== Mus musculus Fibromodulin (Fmod) ==

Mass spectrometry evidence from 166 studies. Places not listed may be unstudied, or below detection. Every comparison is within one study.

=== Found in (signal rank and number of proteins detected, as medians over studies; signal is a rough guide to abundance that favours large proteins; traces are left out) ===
- tendon; rank 9 of 2300 (3 studies, 6 to 18)
- cornea; rank 51 of 1000 (2 studies, 36 to 66)
- forepaw; rank 95 of 3500 (1 study)
- paw skin; rank 150 of 6900 (2 studies, 110 to 200)
- cornea (Mus musculus with Homo sapiens); rank 54 of 830 (1 study)
- nucleus pulposus; rank 130 of 4300 (1 study)
- flexor digitorum brevis muscle; rank 97 of 1700 (1 study)
- muscle-tendon junction; rank 140 of 3400 (1 study)
- soleus muscle; rank 150 of 3500 (8 studies, middle half 67 to 250)
- extensor digitorum longus muscle; rank 170 of 3400 (2 studies, 71 to 260)
- periodontal ligament; rank 79 of 500 (1 study)
- gastrocnemius muscle; rank 210 of 3100 (6 studies, 98 to 440)
- thoracic aorta; rank 260 of 4400 (2 studies, 150 to 370)
- aortic root; rank 200 of 2400 (1 study)
- triceps brachii muscle; rank 190 of 2000 (1 study)
- circle of Willis; rank 290 of 4000 (1 study)
- tibialis anterior muscle; rank 210 of 1900 (4 studies, 140 to 260)
- calvaria; rank 410 of 4600 (1 study)
- quadriceps muscle; rank 340 of 3100 (3 studies, 230 to 740)
- sciatic nerve; rank 500 of 6400 (5 studies, 190 to 950)
- cerebrospinal fluid; rank 230 of 1100 (7 studies, 190 to 380)
- skeletal muscle; rank 400 of 3200 (17 studies, middle half 300 to 490)
- ear dermis; rank 340 of 2000 (1 study)
- superior mesenteric artery; rank 420 of 2400 (1 study)
- skin; rank 440 of 2200 (2 studies, 35 to 840)
- orthotopic ovarian tumor; rank 280 of 930 (1 study)
- aorta; rank 600 of 3600 (5 studies, 380 to 730)
- cochlea; rank 430 of 1300 (1 study)
- forearm bone; rank 1000 of 6400 (1 study)
- muscle; rank 820 of 3500 (2 studies, 580 to 1100)
- skeletal muscle fibers; rank 530 of 1200 (2 studies, 300 to 770)
- lung fibroblasts; rank 1300 of 7100 (1 study)
- rectus femoris muscle; rank 880 of 2700 (1 study)
- pelvis; rank 1500 of 6100 (1 study)
- heart left ventricle; rank 1300 of 5000 (3 studies, 1200 to 3500)
- synovial fluid; rank 850 of 2000 (1 study)
- diaphragm; rank 1500 of 6100 (1 study)
- cecal submucosal edema; rank 890 of 2100 (1 study)
- femur; rank 1200 of 3700 (2 studies, 22 to 2400)
- spinal cord; rank 1500 of 5400 (2 studies, 1100 to 1900)
- dorsal root ganglion; rank 2500 of 8800 (2 studies)
- heart; rank 2100 of 5500 (7 studies, 850 to 3200)
- right atrium; rank 2100 of 5500 (2 studies, 750 to 3400)
- blood plasma; rank 1400 of 2400 (1 study)
- cortico-hippocampal neurons; rank 1900 of 3800 (1 study)
- prostate; rank 1700 of 3100 (2 studies, 1500 to 2000)
- olfactory bulb; rank 2200 of 4800 (2 studies, 1200 to 3200)
- NCU10K cells; rank 1900 of 3600 (1 study)
- epididymal white adipose tissue; rank 2400 of 5500 (4 studies, 1300 to 2900)
- primary myoblasts; rank 2500 of 6000 (1 study)
- gonadal adipose tissue; rank 2600 of 6400 (1 study)
- subcutaneous white adipose tissue; rank 2600 of 6100 (3 studies, 1800 to 3700)
- testis; rank 2600 of 5900 (5 studies, 1000 to 3400)
- visceral adipose tissue; rank 2600 of 6300 (2 studies, 260 to 5000)
- spleen; rank 3300 of 8500 (4 studies, 2200 to 5900)
- calvarial osteoblasts; rank 2500 of 4800 (1 study)
- ovary; rank 3400 of 7900 (1 study)
- adipose tissue; rank 3100 of 6500 (1 study)
- cultured microglia; rank 3300 of 7000 (1 study)
- lung; rank 3500 of 7900 (7 studies, 2200 to 4800)
- lung tumor; rank 2800 of 4400 (1 study)
- subcutaneous adipose tissue; rank 3300 of 6200 (2 studies, 770 to 5900)
- cerebellum; rank 3400 of 6300 (2 studies, 2900 to 3800)
- stomach; rank 3700 of 7700 (3 studies, 2600 to 4500)
- tenocytes; rank 3400 of 6200 (1 study)
- left ventricle; rank 3100 of 4800 (1 study)
- cerebral cortex; rank 3700 of 6300 (1 study)
- prefrontal cortex; rank 3300 of 5100 (1 study)
- hippocampus; rank 4100 of 6600 (4 studies, 3000 to 4800)
- cardiac outflow tract; rank 4100 of 6200 (1 study)
- liver; rank 4300 of 6400 (7 studies, 1600 to 6400)
- cortex; rank 4400 of 6700 (1 study)
- cortical astrocytes; rank 4400 of 6500 (1 study)
- neuroblastoma tumor; rank 5100 of 8200 (2 studies, 4200 to 5900)
- brain; rank 4800 of 7200 (4 studies, 2200 to 6000)
- kidney; rank 4700 of 6800 (3 studies, 2400 to 7100)
- mammary xenograft tumor (Homo sapiens with Mus musculus); rank 5200 of 8100 (1 study)
- colon; rank 5700 of 8800 (1 study)
- retina; rank 5400 of 7700 (1 study)

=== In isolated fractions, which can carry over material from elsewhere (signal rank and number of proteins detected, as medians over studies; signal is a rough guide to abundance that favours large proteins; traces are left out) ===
- tail tendon, soluble fraction; rank 4 of 2600 (1 study)
- tail tendon, high salt/SDS extract; rank 4 of 1100 (1 study)
- skeletal muscle, insoluble fraction; rank 71 of 1800 (1 study)
- astrocytes, culture medium; rank 180 of 3400 (1 study)
- skeletal muscle, soluble fraction; rank 190 of 3100 (1 study)
- skeletal muscle, myofibrillar fraction; rank 130 of 1100 (1 study)
- MIN6 cells, extracellular vesicles; rank 200 of 1100 (1 study)
- MC3T3-E1 osteoblasts, extracellular vesicles; rank 190 of 650 (1 study)
- bone marrow neutrophils, neutrophil extracellular traps (Mus musculus with SFTS virus); rank 880 of 4200 (1 study)
- gastrocnemius muscle, soluble fraction; rank 990 of 4300 (1 study)
- lung, nuclear extract; rank 1300 of 7400 (1 study)
- brain endothelial cells, extracellular vesicles; rank 1400 of 4900 (1 study)

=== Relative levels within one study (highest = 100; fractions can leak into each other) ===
- tendon 100, muscle-tendon junction 7, skeletal muscle 2
- cultured microglia 100, microglia 12, BV-2 cells 5
- skeletal muscle 100, lung 28, gonadal adipose tissue 27, heart 21, down to large intestine 6
- paw skin 100, sciatic nerve 42, dorsal spinal cord 4, dorsal root ganglion 3
- hippocampus 100, olfactory bulb 87, cerebellum 62, tectum 40, down to septum 11
- fractions of 4T1 cells: small extracellular vesicles 100, 2800 g pellet 18, large extracellular vesicles 16

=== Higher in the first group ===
- secreted proteins in concentrated culture supernatant of mouse 9091 pancreatic cancer cells; trametinib plus nintedanib (3 days) vs untreated: 5.4-fold (n=3)
- secreted proteins in concentrated culture supernatant of mouse 9091 pancreatic cancer cells; trametinib plus nintedanib (7 days) vs untreated: 12-fold (n=3)
- aorta arch of adult male Ldlr-/- mice; high-fat diet vs normal chow diet: 5.2-fold (n=5)
- aorta of Ldlr-deficient mice; high-fat diet vs regular chow diet, 3 months: 2.1-fold (n=4)
- aorta of Ldlr-deficient mice; high-fat diet vs regular chow diet, 6 months: 4.6-fold (n=4)
- cochleae of male BALB/c mice vs cochleae of adult male BALB/c mice; neonatal vs normal-hearing adult: 4.2-fold (n=3)
- hearts of 26-day-old Bud23 fl/fl mice; Bud23 knockout (Mck-Cre) vs Cre-negative littermate control: quantified only in Bud23 knockout (n=3)
- hearts of mice; AAV wild-type Rbm20 vs PBS, in wild-type mice: 5.6-fold (n=4)
- hearts of mice; Rbm20-R636Q homozygous (DCM) vs wild type, both given PBS: 2.2-fold (n=4)
- lung tissue of mice; bleomycin-induced fibrosis at day 28 vs healthy day 0: 6.2-fold (n=4)
- lung tissue of mice; bleomycin vs saline, in Vcan heterozygous mice: quantified only in Vcan+/- bleomycin (n=3)
- lung of adult C57BL/6J mice; bleomycin (21 days) vs PBS, in wild type: 1.6-fold (n=3)
- quiescent primary lung fibroblasts from mice, grown to confluence in culture; 32 °C vs 37 °C, both in 350 mOsm/l medium: 1.4-fold (n=2)
- NIH 3T3 mouse fibroblasts embedded in 3D collagen type I matrices; stiff vs soft collagen matrix, both in anoxia: 5.2-fold (n=3)
- right ventricle of adult mice; chronic hypoxia vs standard chow diet (normoxia): 2.5-fold (n=4)
- spleen of C57BL/6J mice; 4 weeks vs 1 week of age: 1.9-fold (n=10)
- superior mesenteric artery of 14-week-old mice; smooth muscle-specific LRP1 knockout vs wild type: 6.9-fold (n=4)

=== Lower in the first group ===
- primary B cells from mouse lymph nodes; activated vs naive: quantified only in Naive (n=3)
- brown adipose tissue of mice; Emc3 knockout vs floxed control: 3.6-fold (n=3)
- liver of C57BL/6J mice; 4 weeks vs 1 week of age: 3.2-fold (n=10)
- whole lung of C57BL/6 mice; old (24 months) vs young (3 months): quantified only in young (n=4)
- lung of adult C57BL/6J mice; Adh5 knockout vs wild type, both bleomycin-treated: 1.3-fold (n=3)
- primary hepatocytes isolated from liver of adult male C57BL/6NTac mice and 2D-cultured vs liver of adult male C57BL/6NTac mice; 24 h 2D culture of primary hepatocytes vs whole liver: quantified only in Liver (n=8)
- sciatic nerve of 4-week-old male mice; spared nerve injury vs sham surgery, 14 days after: 1.6-fold (n=6)
- back skin of adult mice; imiquimod with vehicle gel vs vehicle gel only: 1.9-fold (n=6)
- tail tendon of 18-week-old female C57BL/6J mice, high-salt and SDS extract fraction; oim/oim vs wild type, C57BL/6J background: 3.2-fold (n=3)
- visceral white adipose tissue of adult male C57BL/6 mice; high-fat diet vs control diet: 2.9-fold (n=6)

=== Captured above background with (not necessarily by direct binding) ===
- anti-HA pull-downs from immortalized mouse embryonic fibroblasts; LysoTag lysosome IP vs mock IP, wild-type VPS35: 8.2-fold (n=6)

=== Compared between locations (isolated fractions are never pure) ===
- Mus musculus; brain capillary fraction vs whole brain lysate: 22-fold higher (n=4)
- Mus musculus nuclear extract; kidney vs liver, ZT4: quantified only in Kidney ZT4 (n=3)
- Mus musculus nuclear extract; kidney vs liver, ZT10: 4.3-fold lower (n=3)
- Mus musculus nuclear extract; lung vs liver, ZT7: 5.3-fold higher (n=3)
- heart tissue of mice; right atrium vs right ventricle: 2.9-fold higher (n=3)
- myosin-heavy-chain-immunolabeled, laser-microdissected skeletal muscle fibers from soleus and tibialis anterior of wild-type mice; type IIx vs type I fibers: 1.9-fold lower (n=13)
- soleus muscle of mice, dissected into parts; tendon vs central muscle: 50-fold higher (n=4)
- soleus muscle of mice, dissected into parts; tendon vs muscle-tendon junction: 12-fold higher (n=4)